# gstt2 (glutathione transferase) in Danio rerio

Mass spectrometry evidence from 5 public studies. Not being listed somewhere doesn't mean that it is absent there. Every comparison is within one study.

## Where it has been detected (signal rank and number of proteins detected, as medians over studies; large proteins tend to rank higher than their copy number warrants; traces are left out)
• liver	rank 1700 of 5200 (1 study)
• gastrointestinal tract	rank 970 of 1700 (1 study)
• ventricle	rank 1800 of 5000 (1 study)
• atrium	rank 2700 of 5300 (1 study)
• PAC2 cells	rank 3600 of 6400 (1 study)
• larva	rank 3600 of 6000 (1 study)